== Mus musculus Trp53bp1 (Tumor suppressor p53-binding protein 1) ==

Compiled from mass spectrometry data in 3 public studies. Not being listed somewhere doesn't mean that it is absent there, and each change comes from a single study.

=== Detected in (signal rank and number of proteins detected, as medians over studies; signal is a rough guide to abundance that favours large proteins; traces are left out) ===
  NIH-3T3 cells  no. 3000 of 6800 (1 study)
  prefrontal cortex  no. 3500 of 6200 (1 study)

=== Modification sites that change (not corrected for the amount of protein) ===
  S1373 phosphorylation (UID78400): 0.1 Gy X-rays vs unirradiated, 0.5 h after irradiation [mouse IB10 embryonic stem cells]: 1.6× higher (n=6)
  S1373 phosphorylation (UID78400): 0.1 Gy X-rays vs unirradiated, 4 h after irradiation [mouse IB10 embryonic stem cells]: 1.6× higher (n=6)
  S1373 phosphorylation (UID78400): 1 Gy X-rays vs unirradiated, 4 h after irradiation [mouse IB10 embryonic stem cells]: 1.6× higher (n=6)
  S1377 phosphorylation (UID78402): 0.1 Gy X-rays vs unirradiated, 0.5 h after irradiation [mouse IB10 embryonic stem cells]: 1.6× higher (n=6)
  S1377 phosphorylation (UID78402): 0.1 Gy X-rays vs unirradiated, 4 h after irradiation [mouse IB10 embryonic stem cells]: 1.8× higher (n=6)
  S1377 phosphorylation (UID78402): 1 Gy X-rays vs unirradiated, 4 h after irradiation [mouse IB10 embryonic stem cells]: 1.7× higher (n=6)
  S298 phosphorylation (UID78386): 1 Gy X-rays vs unirradiated, 0.5 h after irradiation, in Xrcc5 (Ku80) knockout cells [Xrcc5 (Ku80) knockout mouse IB10 embryonic stem cells]: 5.7× higher (n=4)
  S483 phosphorylation (UID78407): 0.1 Gy X-rays vs unirradiated, 4 h after irradiation [mouse IB10 embryonic stem cells]: 1.9× higher (n=6)
  S523 phosphorylation (UID7711): 1 Gy X-rays vs unirradiated, 0.5 h after irradiation, in Xrcc5 (Ku80) knockout cells [Xrcc5 (Ku80) knockout mouse IB10 embryonic stem cells]: 4.3× higher (n=4)
  S525 phosphorylation (UID78426): 1 Gy X-rays vs unirradiated, 0.5 h after irradiation [mouse IB10 embryonic stem cells]: 4× higher (n=6)
  S530 phosphorylation (UID78440): 1 Gy X-rays vs unirradiated, 0.5 h after irradiation [mouse IB10 embryonic stem cells]: 2.1× higher (n=6)
  S563 phosphorylation (UID78428): 1 Gy X-rays vs unirradiated, 0.5 h after irradiation [mouse IB10 embryonic stem cells]: 4.1× higher (n=6)
  S571 phosphorylation (UID7715): 0.1 Gy X-rays vs unirradiated, 0.5 h after irradiation [mouse IB10 embryonic stem cells]: 1.6× higher (n=6)
  S571 phosphorylation (UID7715): 1 Gy X-rays vs unirradiated, 0.5 h after irradiation [mouse IB10 embryonic stem cells]: 3.7× higher (n=6)
  S579 phosphorylation (UID78430): 1 Gy X-rays vs unirradiated, 0.5 h after irradiation [mouse IB10 embryonic stem cells]: 5.5× higher (n=6)
  S579 phosphorylation (UID78430): 1 Gy X-rays vs unirradiated, 0.5 h after irradiation, in Lig4 knockout cells [Lig4 knockout mouse IB10 embryonic stem cells]: 5.1× higher (n=4)
  S631 phosphorylation (UID78463): 1 Gy X-rays vs unirradiated, 0.5 h after irradiation [mouse IB10 embryonic stem cells]: 1.5× higher (n=6)
  S716 phosphorylation (UID78379): 0.1 Gy X-rays vs unirradiated, 0.5 h after irradiation [mouse IB10 embryonic stem cells]: 2× higher (n=6)
  S716 phosphorylation (UID78379): 0.1 Gy X-rays vs unirradiated, 4 h after irradiation [mouse IB10 embryonic stem cells]: 1.7× higher (n=6)
  S716 phosphorylation (UID78379): 1 Gy X-rays vs unirradiated, 4 h after irradiation [mouse IB10 embryonic stem cells]: 1.9× higher (n=6)
  S719 phosphorylation (UID78380): 0.1 Gy X-rays vs unirradiated, 0.5 h after irradiation [mouse IB10 embryonic stem cells]: 2× higher (n=6)
  S719 phosphorylation (UID78380): 0.1 Gy X-rays vs unirradiated, 4 h after irradiation [mouse IB10 embryonic stem cells]: 1.7× higher (n=6)
  S719 phosphorylation (UID78380): 1 Gy X-rays vs unirradiated, 4 h after irradiation [mouse IB10 embryonic stem cells]: 1.9× higher (n=6)
  S763 phosphorylation (UID7644): 0.1 Gy X-rays vs unirradiated, 4 h after irradiation [mouse IB10 embryonic stem cells]: 1.6× higher (n=6)
  S763 phosphorylation (UID7644): 1 Gy X-rays vs unirradiated, 4 h after irradiation [mouse IB10 embryonic stem cells]: 1.8× higher (n=6)
  S80 phosphorylation (UID78393): 1 Gy X-rays vs unirradiated, 5 min after irradiation [mouse IB10 embryonic stem cells]: 2.3× higher (n=6)
  S80 phosphorylation (UID78393): 0.1 Gy X-rays vs unirradiated, 0.5 h after irradiation [mouse IB10 embryonic stem cells]: 1.6× higher (n=6)
  S80 phosphorylation (UID78393): 1 Gy X-rays vs unirradiated, 0.5 h after irradiation [mouse IB10 embryonic stem cells]: 1.8× higher (n=6)
  S82 phosphorylation (UID78394): 0.1 Gy X-rays vs unirradiated, 0.5 h after irradiation [mouse IB10 embryonic stem cells]: 1.5× higher (n=6)
  S82 phosphorylation (UID78394): 1 Gy X-rays vs unirradiated, 0.5 h after irradiation [mouse IB10 embryonic stem cells]: 1.9× higher (n=6)
  S83 phosphorylation (UID78395): 1 Gy X-rays vs unirradiated, 5 min after irradiation [mouse IB10 embryonic stem cells]: 2.4× higher (n=6)
  S83 phosphorylation (UID78395): 0.1 Gy X-rays vs unirradiated, 0.5 h after irradiation [mouse IB10 embryonic stem cells]: 1.6× higher (n=6)
  S83 phosphorylation (UID78395): 1 Gy X-rays vs unirradiated, 0.5 h after irradiation [mouse IB10 embryonic stem cells]: 1.8× higher (n=6)
  S83 phosphorylation (UID78395): 1 Gy X-rays vs unirradiated, 4 h after irradiation [mouse IB10 embryonic stem cells]: 2.3× higher (n=6)
  T305 phosphorylation (UID129229): 1 Gy X-rays vs unirradiated, 0.5 h after irradiation, in Lig4 knockout cells [Lig4 knockout mouse IB10 embryonic stem cells]: 6.2× higher (n=4)
  T305 phosphorylation (UID129229): 1 Gy X-rays vs unirradiated, 0.5 h after irradiation, in Xrcc5 (Ku80) knockout cells [Xrcc5 (Ku80) knockout mouse IB10 embryonic stem cells]: 5.7× higher (n=4)